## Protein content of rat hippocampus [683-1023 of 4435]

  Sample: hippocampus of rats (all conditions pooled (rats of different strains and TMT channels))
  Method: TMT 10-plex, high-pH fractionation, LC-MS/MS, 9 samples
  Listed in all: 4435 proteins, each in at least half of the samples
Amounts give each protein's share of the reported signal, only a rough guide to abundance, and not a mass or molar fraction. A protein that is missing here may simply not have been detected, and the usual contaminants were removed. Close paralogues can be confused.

683. Adcy9 [0.025%]
684. Gphn [0.025%]
685. Mpp2 [0.025%]
686. Psmd13 [0.025%]
687. Impa1 [0.025%]
688. Rgs7 [0.025%]
689. Rab2a [0.025%]
690. Plpp3 [0.025%]
691. Hnrnpd [0.025%]
692. Eif3c [0.025%]
693. Atad3a [0.024%]
694. Slc2a3 [0.024%]
695. Acsl1 [0.024%]
696. Phyhipl [0.024%]
697. Ap1b1 [0.024%]
698. Tnc [0.024%]
699. Ryr2 [0.024%]
700. Ak3 [0.024%]
701. Nrxn1 [0.024%]
702. Ola1 [0.024%]
703. Tagln [0.024%]
704. Nptn [0.024%]
705. Vapb [0.024%]
706. Ndufa9 [0.024%]
707. Bcat1 [0.024%]
708. Cops4 [0.024%]
709. Exoc5 [0.024%]
710. Sptbn4 [0.024%]
711. Psmc2 [0.024%]
712. Hint2 [0.024%]
713. Ube2v1 [0.024%]
714. Lsamp [0.024%]
715. Rap1gap2 [0.023%]
716. Ctsd [0.023%]
717. Anks1b [0.023%]
718. Pa2g4 [0.023%]
719. Rab1b [0.023%]
720. Fkbp3 [0.023%]
721. Ehd3 [0.023%]
722. Ampd2 [0.023%]
723. Ptpa [0.023%]
724. Cox7c [0.023%]
725. Ddx1 [0.023%]
726. Snd1 [0.023%]
727. 6430548M08Rikl [0.023%]
728. Rps11 [0.023%]
729. Mtarc2 [0.023%]
730. Nsfl1c [0.023%]
731. Lancl1 [0.023%]
732. Scg2 [0.023%]
733. Camk2d [0.022%]
734. Atp5f1d [0.022%]
735. Myo18a [0.022%]
736. Camk1d [0.022%]
737. Plaa [0.022%]
738. Gsta4 [0.022%]
739. Dlg3 [0.022%]
740. Wfs1 [0.022%]
741. Maoa [0.022%]
742. Anxa11 [0.022%]
743. Psma4 [0.022%]
744. Ahnak [0.022%]
745. Psmb5 [0.022%]
746. Napa [0.022%]
747. Rpl6 [0.022%]
748. Rhob [0.022%]
749. Ndufs6 [0.022%]
750. Gria3 [0.022%]
751. Scai [0.022%]
752. Prxl2a [0.022%]
753. Madd [0.022%]
754. Eif5a [0.022%]
755. Atp8a1 [0.022%]
756. Rtn4 [0.022%]
757. Slc4a10 [0.022%]
758. Myh11 [0.022%]
759. Pdap1 [0.022%]
760. Huwe1 [0.021%]
761. Pgrmc1 [0.021%]
762. Lasp1 [0.021%]
763. Arfgap1 [0.021%]
764. Psmc5 [0.021%]
765. Arcn1 [0.021%]
766. Ddah2 [0.021%]
767. Cdc42bpb [0.021%]
768. Syncrip [0.021%]
769. Arl8a [0.021%]
770. Grb2 [0.021%]
771. Dock4 [0.021%]
772. Ppib [0.021%]
773. Hnrnpdl [0.021%]
774. Prkar1a [0.021%]
775. Wasf1 [0.021%]
776. Nme1 [0.021%]
777. Tcp1 [0.021%]
778. Septin4 [0.021%]
779. Eif4b [0.02%]
780. Gps1 [0.02%]
781. Coro1b [0.02%]
782. Acad9 [0.02%]
783. Hnrnpa1 [0.02%]
784. Auh [0.02%]
785. Csde1 [0.02%]
786. Hip1r [0.02%]
787. Lmnb2 [0.02%]
788. Mpc1 [0.02%]
789. Anxa3 [0.02%]
790. Rpl18 [0.02%]
791. Akr7a2 [0.02%]
792. Adap1 [0.02%]
793. Cap2 [0.02%]
794. Scn2a [0.02%]
795. Mt3 [0.02%]
796. Ak1 [0.02%]
797. Eif3j [0.02%]
798. Trim2 [0.02%]
799. Bpnt1 [0.02%]
800. Grm5 [0.02%]
801. Calb2 [0.02%]
802. Ube2o [0.02%]
803. Gsto1 [0.02%]
804. Slc27a1 [0.02%]
805. Csnk1e [0.02%]
806. Rph3a [0.02%]
807. Ywhab [0.02%]
808. Slc38a3 [0.02%]
809. Strn [0.02%]
810. Ahcyl1 [0.02%]
811. Elmo2 [0.02%]
812. Hras [0.02%]
813. Dnajb1 [0.02%]
814. Ndufa7 [0.02%]
815. Rps19 [0.02%]
816. Gnai2 [0.02%]
817. Homer1 [0.02%]
818. Ppp3cb [0.02%]
819. Trio [0.02%]
820. Ehd1 [0.02%]
821. Capn2 [0.019%]
822. Sec31a [0.019%]
823. C3 [0.019%]
824. Svip [0.019%]
825. Pin1 [0.019%]
826. Uqcrb [0.019%]
827. Acyp2 [0.019%]
828. Arhgef2 [0.019%]
829. Anxa5 [0.019%]
830. Nlgn3 [0.019%]
831. Dhrs1 [0.019%]
832. Dnpep [0.019%]
833. Eif2s3 [0.019%]
834. Rab14 [0.019%]
835. Alg2 [0.019%]
836. Pip5k1c [0.019%]
837. Stxbp5l [0.019%]
838. Gnb2 [0.019%]
839. Rpl13 [0.019%]
840. Rpl11 [0.019%]
841. Lrrc59 [0.019%]
842. Kif21a [0.019%]
843. Psmb7 [0.019%]
844. Map1lc3a [0.019%]
845. Apeh [0.019%]
846. Dlgap3 [0.019%]
847. Sh3gl1 [0.019%]
848. Strap [0.019%]
849. Homer3 [0.019%]
850. Serpina1 [0.019%]
851. Caprin1 [0.019%]
852. Ppme1 [0.019%]
853. Wdr37 [0.019%]
854. Ndufv3 [0.019%]
855. Anxa7 [0.019%]
856. Rpl24 [0.018%]
857. Phpt1 [0.018%]
858. Tceal5 [0.018%]
859. Fbxo2 [0.018%]
860. Twf1 [0.018%]
861. Cntnap1 [0.018%]
862. Map2k4 [0.018%]
863. Acot7 [0.018%]
864. Rpl23 [0.018%]
865. Prep [0.018%]
866. Psip1 [0.018%]
867. Pabpc4 [0.018%]
868. Snx6 [0.018%]
869. Aldh2 [0.018%]
870. Pfn1 [0.018%]
871. Qdpr [0.018%]
872. Rpn1 [0.018%]
873. Wdr47 [0.018%]
874. Gabra1 [0.018%]
875. Pls3 [0.018%]
876. Numbl [0.018%]
877. Wbp2 [0.018%]
878. Rps25 [0.018%]
879. Prkcsh [0.018%]
880. Psat1 [0.018%]
881. Nceh1 [0.018%]
882. Sugt1 [0.018%]
883. Lcp1 [0.018%]
884. Eif4h [0.018%]
885. Slc3a2 [0.018%]
886. Ap3d1 [0.018%]
887. Timm44 [0.018%]
888. Tsn [0.018%]
889. Prps1 [0.018%]
890. Nherf1 [0.018%]
891. Gripap1 [0.018%]
892. Nans [0.018%]
893. Agap2 [0.018%]
894. Samm50 [0.018%]
895. Stx12 [0.017%]
896. Rpl10 [0.017%]
897. Fkbp4 [0.017%]
898. Cul2 [0.017%]
899. Septin8 [0.017%]
900. Rpl13a [0.017%]
901. Bola2 [0.017%]
902. Yars1 [0.017%]
903. Camkk1 [0.017%]
904. Unc13a [0.017%]
905. Snrpd2 [0.017%]
906. Sik3 [0.017%]
907. Shank2 [0.017%]
908. Dnajc5 [0.017%]
909. Folh1 [0.017%]
910. Echs1 [0.017%]
911. Dync1i1 [0.017%]
912. Slc6a1 [0.017%]
913. Stam [0.017%]
914. Rabggta [0.017%]
915. Mtor [0.017%]
916. Dmtn [0.017%]
917. Fkbp1a [0.017%]
918. Olfm1 [0.017%]
919. Rpl18a [0.017%]
920. Cep170 [0.017%]
921. Hmox2 [0.017%]
922. Psmd12 [0.017%]
923. Pfkl [0.017%]
924. Hadh [0.017%]
925. Gak [0.017%]
926. Cul1 [0.017%]
927. Ap1m1 [0.017%]
928. Ruvbl2 [0.017%]
929. Clip1 [0.017%]
930. Mthfd1 [0.017%]
931. Gspt1 [0.017%]
932. Cdk5 [0.017%]
933. Prepl [0.017%]
934. Lamc1 [0.017%]
935. Nudc [0.017%]
936. Hgs [0.017%]
937. Psmd1 [0.017%]
938. Flna [0.017%]
939. Sh3bgrl3 [0.017%]
940. Gng3 [0.017%]
941. Rap1gap [0.017%]
942. Wnk1 [0.017%]
943. Ablim2 [0.017%]
944. Grm7 [0.017%]
945. Raly [0.017%]
946. Lrrc7 [0.017%]
947. Fga [0.017%]
948. Dars1 [0.017%]
949. Elmo1 [0.017%]
950. Pcp4 [0.017%]
951. Psmc4 [0.017%]
952. Ppp1r2 [0.016%]
953. Ddx3y [0.016%]
954. Dctn4 [0.016%]
955. Rplp0 [0.016%]
956. Dnaja2 [0.016%]
957. Prpf19 [0.016%]
958. Tln1 [0.016%]
959. Glod4 [0.016%]
960. Vps52 [0.016%]
961. Psma6 [0.016%]
962. Appl1 [0.016%]
963. Slc32a1 [0.016%]
964. Gabarapl2 [0.016%]
965. Mars1 [0.016%]
966. Rars1 [0.016%]
967. Gcn1 [0.016%]
968. Cbs [0.016%]
969. Ak4 [0.016%]
970. Trim3 [0.016%]
971. A0A1B0GWY3 [0.016%]
972. Mthfd1l [0.016%]
973. Pmpca [0.016%]
974. Rtcb [0.016%]
975. Vps33b [0.016%]
976. Oat [0.016%]
977. Psma7 [0.016%]
978. Ech1 [0.016%]
979. Fam120a [0.016%]
980. Cacnb1 [0.016%]
981. Pde1b [0.016%]
982. Ndufb5 [0.016%]
983. Acsbg1 [0.016%]
984. Gga3 [0.016%]
985. Hmgn2 [0.016%]
986. Slc30a3 [0.016%]
987. Rapgef2 [0.016%]
988. Rheb [0.016%]
989. Slc2a1 [0.016%]
990. Ndufb9 [0.016%]
991. Msn [0.016%]
992. Dynll2 [0.016%]
993. Ddah1 [0.016%]
994. Psmb6 [0.015%]
995. Gja1 [0.015%]
996. Uggt1 [0.015%]
997. Ddx17 [0.015%]
998. Copb2 [0.015%]
999. Snx5 [0.015%]
1000. Nf1 [0.015%]
1001. Acsf2 [0.015%]
1002. Aldh4a1 [0.015%]
1003. Pdia4 [0.015%]
1004. Itgav [0.015%]
1005. Psd [0.015%]
1006. Rdx [0.015%]
1007. Ubash3b [0.015%]
1008. Cdv3 [0.015%]
1009. Rps8 [0.015%]
1010. Uba5 [0.015%]
1011. Akap5 [0.015%]
1012. Camk2g [0.015%]
1013. Cnksr2 [0.015%]
1014. Cnrip1 [0.015%]
1015. Cask [0.015%]
1016. Rims1 [0.015%]
1017. Acy1a [0.015%]
1018. Scamp5 [0.015%]
1019. Dynll1 [0.015%]
1020. Dclk2 [0.015%]
1021. Pvalb [0.015%]
1022. Eri3 [0.015%]
1023. Pgm3 [0.015%]